== Caenorhabditis elegans Fatty Acid/Retinol binding protein (far-5) ==

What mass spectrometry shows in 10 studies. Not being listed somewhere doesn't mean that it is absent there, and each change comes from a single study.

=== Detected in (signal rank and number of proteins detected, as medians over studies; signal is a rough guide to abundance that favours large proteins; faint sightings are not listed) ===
* dauer larva  #1100 of 3100 (1 study)
* whole body  #2400 of 5100 (3 studies, 1300 to 3100)
* whole animal  #2800 of 6000 (1 study)
* larva  #2200 of 3300 (1 study)
* young adult  #2800 of 5200 (2 studies, 2400 to 3100)
* whole organism  #2900 of 5100 (3 studies, 1600 to 3200)

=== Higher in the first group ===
* whole adult C. elegans worms | day 15 vs day 1 of adulthood, wild type | 2.2x (n=4)
* whole adult Caenorhabditis elegans worms fed E. coli HT115 | adult day 12 vs adult day 2, both control RNAi | 1.9x (n=5)

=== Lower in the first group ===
* whole daf-2(e1370) mutant Caenorhabditis elegans larvae | L3 larvae (exiting dauer) vs dauer larvae | 7.1x (n=3)